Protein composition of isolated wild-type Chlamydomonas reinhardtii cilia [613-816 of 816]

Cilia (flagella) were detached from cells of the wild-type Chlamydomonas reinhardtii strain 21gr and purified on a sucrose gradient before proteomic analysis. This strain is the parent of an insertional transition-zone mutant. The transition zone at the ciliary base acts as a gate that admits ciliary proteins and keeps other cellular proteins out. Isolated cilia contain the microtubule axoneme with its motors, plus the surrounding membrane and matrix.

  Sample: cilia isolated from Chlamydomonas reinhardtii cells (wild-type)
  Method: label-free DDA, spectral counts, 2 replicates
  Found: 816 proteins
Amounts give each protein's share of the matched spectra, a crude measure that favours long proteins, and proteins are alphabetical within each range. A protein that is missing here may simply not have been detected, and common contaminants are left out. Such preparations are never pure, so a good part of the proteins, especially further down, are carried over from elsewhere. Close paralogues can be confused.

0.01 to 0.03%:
Gene	Protein id	Description
ATP2	P38482	ATP synthase subunit beta, mitochondrial
atpA	P26526	ATP synthase subunit alpha, chloroplastic
CFAP221	A8J6X7	Cilia- and flagella-associated protein 221 homolog
CHLRE_01g003532v5	A0A2K3E4V6	Uncharacterized protein
CHLRE_01g004200v5	A0A2K3E4Z5	Uncharacterized protein
CHLRE_01g004250v5	O64980	Dynein light chain Tctex1
CHLRE_01g004950v5	A8JFZ4	DJ-1/PfpI domain-containing protein
CHLRE_01g007000v5	A0A2K3E549	ABC transporter domain-containing protein
CHLRE_01g013700v5	A8HPF4	Uncharacterized protein
CHLRE_01g025350v5	A0A2K3E6F2	YdbS-like PH domain-containing protein
CHLRE_01g030500v5	A0A2K3E6N8	Guanylate cyclase domain-containing protein
CHLRE_01g033000v5	A0A2K3E6V3	TIR domain-containing protein
CHLRE_01g045350v5	A0A2K3E7N9	Flagellar associated protein
CHLRE_01g046324v5	A0A2K3E7R8	Uncharacterized protein
CHLRE_01g049300v5	A0A2K3E7X6	Uncharacterized protein
CHLRE_01g068012v5	A0A2K3E8H3	Pentacotripeptide-repeat region of PRORP domain-containing protein
CHLRE_02g076350v5	A8IA45	Vacuolar proton pump subunit B
CHLRE_02g077750v5	A0A2K3E094	Flagellar associated protein
CHLRE_02g077850v5	A0A2K3E0A7	Uncharacterized protein
CHLRE_02g083600v5	A8I882	Obg-like ATPase 1
CHLRE_02g085000v5	A0A2K3E0U1	Uncharacterized protein
CHLRE_02g090050v5	A0A2K3E167	Uncharacterized protein
CHLRE_02g095110v5	A8JEJ6	Flagellar-associated protein
CHLRE_02g102250v5	A0A2K3E2C7	40S ribosomal protein S3
CHLRE_02g104900v5	A8I495	Obg-like ATPase 1
CHLRE_02g105300v5	A8I471	Uncharacterized protein
CHLRE_02g108450v5	A8I3Q0	Uncharacterized protein
CHLRE_02g115950v5	A0A2K3E3A1	GH16 domain-containing protein
CHLRE_02g142650v5	A0A2K3E425	Pherophorin domain-containing protein
CHLRE_03g144544v5	A0A2K3DV43	Uncharacterized protein
CHLRE_03g144584v5	A0A2K3DV81	Uncharacterized protein
CHLRE_03g146587v5	A8J2V7	Flagellar associated protein
CHLRE_03g151150v5	A0A2K3DVQ4	Uncharacterized protein
CHLRE_03g156250v5	A0A2K3DW14	Ysc84 actin-binding domain-containing protein
CHLRE_03g156300v5	A0A2K3DW17	Dynein regulatory complex protein 12
CHLRE_03g165900v5	A0A2K3DWR3	Phosphoglycerate mutase-like protein
CHLRE_03g168000v5	A0A2K3DWV8	Uncharacterized protein
CHLRE_03g181100v5	A0A2K3DXS8	Uncharacterized protein
CHLRE_03g185150v5	A8IRJ4	Uncharacterized protein
CHLRE_03g188001v5	A0A2K3DY55	Uncharacterized protein
CHLRE_03g198000v5	A0A2K3DYR9	PPM-type phosphatase domain-containing protein
CHLRE_03g203457v5	A0A2K3DZR1	EF-hand domain-containing protein
CHLRE_03g204241v5	A0A2K3DZP0	Uncharacterized protein
CHLRE_03g204601v5	A0A2K3DZ72	Adenosine kinase
CHLRE_03g206700v5	A0A2K3DZ22	Uncharacterized protein
CHLRE_04g214502v5	A8J9S9	UDP-glucose 4-epimerase
CHLRE_04g224650v5	A0A2K3DUH7	Importin subunit alpha
CHLRE_05g233800v5	A0A2K3DRT1	Glycine--tRNA ligase
CHLRE_05g234640v5	A0A2K3DSM6	Uncharacterized protein
CHLRE_05g236700v5	A0A2K3DSU5	Uncharacterized protein
CHLRE_05g240900v5	A0A2K3DT71	Kringle domain-containing protein
CHLRE_05g243150v5	A0A2K3DSC4	Translocation and assembly module TamB C-terminal domain-containing protein
CHLRE_05g244500v5	A0A2K3DS90	Uncharacterized protein
CHLRE_06g260400v5	A8HXJ7	Uncharacterized protein
CHLRE_06g269950v5	A8HW56	Uncharacterized protein
CHLRE_06g270800v5	A0A2K3DNB3	Uncharacterized protein
CHLRE_06g278219v5	A0A2K3DP87	TOG domain-containing protein
CHLRE_06g278226v5	A0A2K3DP89	Ion transport domain-containing protein
CHLRE_06g280350v5	A0A2K3DPK4	Flagellar associated protein
CHLRE_06g284750v5	A0A2K3DPW5	Tr-type G domain-containing protein
CHLRE_06g285900v5	A0A2K3DQ36	Flagellar associated protein
CHLRE_06g291850v5	A0A2K3DQB9	Uncharacterized protein
CHLRE_06g294000v5	A0A2K3DQG5	Dienelactone hydrolase domain-containing protein
CHLRE_06g305000v5	A0A2K3DR79	Uncharacterized protein
CHLRE_06g305251v5	A0A2K3DR91	Uncharacterized protein
CHLRE_06g310400v5	A0A2K3DRS7	Uncharacterized protein
CHLRE_07g313900v5	A0A2K3DII5	Uncharacterized protein
CHLRE_07g317850v5	A8I6L8	Uncharacterized protein
CHLRE_07g322600v5	A0A2K3DJ48	Uncharacterized protein
CHLRE_07g324350v5	A0A2K3DJ93	Uncharacterized protein
CHLRE_07g326650v5	A0A2K3DJL3	Uncharacterized protein
CHLRE_07g334450v5	A0A2K3DK57	EF-hand domain-containing protein
CHLRE_07g353450v5	A8JFR9	Acetyl-coenzyme A synthetase
CHLRE_08g358526v5	A8JID6	ADP,ATP carrier protein
CHLRE_08g358572v5	A0A2K3DG89	MLO-like protein
CHLRE_08g366101v5	A0A2K3DGV6	Uncharacterized protein
CHLRE_09g389282v5	Q45QX5	Central apparatus associated protein C1a-32
CHLRE_09g390541v5	A0A2K3DE38	Serine aminopeptidase S33 domain-containing protein
CHLRE_09g400312v5	A0A2K3DCV1	Uncharacterized protein
CHLRE_09g400923v5	A0A2K3DF11	Uncharacterized protein
CHLRE_09g406600v5	A8J7S1	Uncharacterized protein
CHLRE_09g409600v5	A0A2K3DFJ1	Uncharacterized protein
CHLRE_09g413950v5	A0A2K3DFU4	EF-hand domain-containing protein
CHLRE_10g427700v5	A0A2K3D9L7	RNA helicase
CHLRE_10g429600v5	A0A2K3D9R9	S-acyltransferase
CHLRE_10g437000v5	A0A2K3DA91	YHYH domain-containing protein
CHLRE_10g440550v5	A0A2K3DAH4	Uncharacterized protein
CHLRE_10g449550v5	A8HZQ4	Glutaredoxin-dependent peroxiredoxin
CHLRE_10g449700v5	A0A2K3DB40	UspA domain-containing protein
CHLRE_10g457700v5	A0A2K3DBM5	Protein kinase domain-containing protein
CHLRE_10g458700v5	A0A2K3DBR2	Uncharacterized protein
CHLRE_11g467617v5	A0A2K3D7G8	Uncharacterized protein
CHLRE_11g467706v5	A0A2K3D7S0	histone deacetylase
CHLRE_11g467781v5	A0A2K3D802	ABC transporter domain-containing protein
CHLRE_11g468300v5	A8JC30	Uncharacterized protein
CHLRE_11g468800v5	A0A2K3D874	Pherophorin domain-containing protein
CHLRE_11g480600v5	A0A2K3D8N7	Uncharacterized protein
CHLRE_11g481000v5	A0A2K3D8P8	Protein kinase domain-containing protein
CHLRE_12g486650v5	A0A2K3D2F4	Uncharacterized protein
CHLRE_12g487850v5	A8ILA3	Arf
CHLRE_12g495000v5	A0A2K3D1Z4	Uncharacterized protein
CHLRE_12g502150v5	A0A2K3D375	Uncharacterized protein
CHLRE_12g508900v5	A8IKD6	Mitogen-activated protein kinase
CHLRE_12g513650v5	A8JHA7	Uncharacterized protein
CHLRE_12g522200v5	A0A2K3D479	Uncharacterized protein
CHLRE_12g529700v5	A0A2K3D4Q8	Uncharacterized protein
CHLRE_12g538850v5	A0A2K3D5B9	EF-hand domain-containing protein
CHLRE_12g541400v5	A0A2K3D6V9	Ysc84 actin-binding domain-containing protein
CHLRE_12g541600v5	A8IYW5	Ysc84 actin-binding domain-containing protein
CHLRE_12g544100v5	A0A2K3D6N7	Uncharacterized protein
CHLRE_12g546600v5	A8IYA1	Uncharacterized protein
CHLRE_12g550400v5	A8IYH1	Uncharacterized protein
CHLRE_12g551350v5	A0A2K3D657	Uncharacterized protein
CHLRE_12g553700v5	A0A2K3D5Y7	DSBA-like thioredoxin domain-containing protein
CHLRE_13g563006v5	A0A2K3CZ20	Uncharacterized protein
CHLRE_13g566650v5	A0A2K3CZB0	Long-chain-fatty-acid--CoA ligase
CHLRE_13g575701v5	A8HT55	Uncharacterized protein
CHLRE_13g580500v5	A0A2K3D0C1	NECAP PHear domain-containing protein
CHLRE_13g582800v5	A0A2K3D0I5	ATP-grasp domain-containing protein
CHLRE_13g586700v5	A0A2K3D0S4	PAS domain-containing protein
CHLRE_13g607300v5	A0A2K3D1L5	Mitogen-activated protein kinase
CHLRE_14g616700v5	A0A2K3CXM6	Uncharacterized protein
CHLRE_14g618776v5	A0A2K3CXV9	Uncharacterized protein
CHLRE_14g622901v5	A0A2K3CY45	Uncharacterized protein
CHLRE_14g625550v5	A0A2K3CYA1	Flagellar associated protein
CHLRE_14g631650v5	A0A2K3CYS3	Uncharacterized protein
CHLRE_15g635600v5	A0A2K3CWF7	NAC-A/B domain-containing protein
CHLRE_15g641451v5	A0A2K3CWV5	Uncharacterized protein
CHLRE_16g649150v5	A0A2K3CSP6	RING-type domain-containing protein
CHLRE_16g656200v5	A0A2K3CT72	Uncharacterized protein
CHLRE_16g661850v5	A0A2K3CTK5	Calcium/calmodulin-dependent protein kinase II association-domain domain-containing protein
CHLRE_16g665850v5	A0A2K3CTU9	Uncharacterized protein
CHLRE_16g679550v5	A0A2K3CV60	Serpin domain-containing protein
CHLRE_16g682725v5	A8JBB4	Uncharacterized protein
CHLRE_16g688050v5	A0A2K3CUK8	Uncharacterized protein
CHLRE_16g690991v5	A0A2K3CW94	EF-1-gamma C-terminal domain-containing protein
CHLRE_16g693700v5	A8JBJ3	UBC core domain-containing protein
CHLRE_16g696050v5	A0A2K3CS70	Flagellar associated protein
CHLRE_17g705500v5	A0A2K3CP83	Pherophorin domain-containing protein
CHLRE_17g706250v5	A0A2K3CPB8	NB-ARC domain-containing protein
CHLRE_17g708750v5	A0A2K3CPG2	Uncharacterized protein
CHLRE_17g712100v5	A0A2K3CPN0	monodehydroascorbate reductase (NADH)
CHLRE_17g722350v5	A8J6H1	Uncharacterized protein
CHLRE_17g727400v5	A0A2K3CQQ5	Uncharacterized protein
CHLRE_17g732150v5	A8JFD9	Uncharacterized protein
CHLRE_17g737050v5	A0A2K3CRG0	Rab-GAP TBC domain-containing protein
CHLRE_17g739201v5	A8IR09	Uncharacterized protein
CHLRE_17g740700v5	A8JE79	Flagellar associated protein
CHLRE_19g750197v5	A0A2K3CNE1	Kinesin motor domain-containing protein
D1BLIC	Q7XA07	Cytoplasmic dynein 2 light intermediate chain 1
FAP234	U3U3P6	Flagella associated protein 234
FAP9	A8HME3	Intraflagellar transport protein 22
GPX5	O22448	Glutathione peroxidase-like peroxiredoxin GPX5
Lhcb4	Q93WD2	Chlorophyll a-b binding protein CP29
LhcI-4	Q75VY7	Chlorophyll a-b binding protein, chloroplastic
LhcI-5	Q75VY6	Chlorophyll a-b binding protein, chloroplastic
NSG7	Q65Z19	NSG7 protein
petA	P23577	Cytochrome f
PETE	P18068	Plastocyanin, chloroplastic
PSBQ	P12852	Oxygen-evolving enhancer protein 3, chloroplastic
SM	Q0ZAI8	Putative sphingomylinase
YPTC5	Q39573	GTP-binding protein YPTC5

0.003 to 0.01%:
Gene	Accession	Protein
CAV2	B9A0U9	Voltage dependent calcium channel like 1
CHLRE_01g004350v5	A0A2K3E4X9	BRO1 domain-containing protein
CHLRE_01g050850v5	A0A2K3E839	Serine/threonine-protein phosphatase
CHLRE_02g105400v5	A0A2K3E2J4	protein-tyrosine-phosphatase
CHLRE_02g107850v5	A8I3T3	Uncharacterized protein
CHLRE_02g142166v5	A0A2K3E4J2	PAS domain-containing protein
CHLRE_03g143887v5	A0A2K3DV46	arginine--tRNA ligase
CHLRE_03g172300v5	Q84X74	CR057 protein
CHLRE_03g177053v5	A0A2K3DXH4	TATA-binding protein interacting (TIP20) domain-containing protein
CHLRE_03g189400v5	A8IRT6	serine--tRNA ligase
CHLRE_03g206750v5	A0A2K3DYY4	Uncharacterized protein
CHLRE_04g222550v5	A0A2K3DUC2	Uncharacterized protein
CHLRE_05g239600v5	A0A2K3DT41	Uncharacterized protein
CHLRE_06g278221v5	A0A2K3DP79	Uncharacterized protein
CHLRE_06g286600v5	A0A2K3DQ08	Probable ubiquitin carboxyl-terminal hydrolase MINDY-4
CHLRE_06g294400v5	A0A2K3DQH1	Nicastrin
CHLRE_06g302200v5	A0A2K3DR30	EF-hand domain-containing protein
CHLRE_06g302250v5	A0A2K3DR52	Uncharacterized protein
CHLRE_07g323250v5	A0A2K3DJ61	Uncharacterized protein
CHLRE_07g352500v5	A0A2K3DLD3	Uncharacterized protein
CHLRE_09g395250v5	A0A2K3DD80	Cilia- and flagella-associated protein 36
CHLRE_09g402478v5	A0A2K3DF38	Protein kinase domain-containing protein
CHLRE_10g439750v5	A0A2K3DAE9	Uncharacterized protein
CHLRE_10g444850v5	A0A2K3DAR0	Ion transport domain-containing protein
CHLRE_11g467725v5	A8JEF5	Uncharacterized protein
CHLRE_11g468550v5	A8JC42	V-type proton ATPase subunit G
CHLRE_11g477950v5	A0A2K3D8I0	ADP-ribosylglycohydrolase
CHLRE_13g587050v5	Q8VZZ5	Eukaryotic release factor 1
CHLRE_15g636800v5	A0A2K3CWI8	Glutathione S-transferase
CHLRE_16g648950v5	A0A2K3CSR5	Uncharacterized protein
CHLRE_16g658075v5	A0A2K3CTD0	Nudix hydrolase domain-containing protein
CHLRE_16g680300v5	A8J3V5	Uncharacterized protein
CHLRE_16g683147v5	A0A2K3CW18	Uncharacterized protein
CHLRE_17g698903v5	A0A2K3CNT5	PAS domain-containing protein
CHLRE_17g717900v5	A0A2K3CQ29	Pherophorin domain-containing protein
CHLRE_17g742450v5	A0A2K3CRT9	glutathione transferase
FLA8	A7LGV1	Kinesin-like protein
LhcI-1	Q75VZ0	Chlorophyll a-b binding protein, chloroplastic
MS1	Q6X898	Malate synthase
P31178	P31178	Autolysin
psaC	Q00914	Photosystem I iron-sulfur center
psaD	Q39615	Photosystem I reaction center subunit II, chloroplastic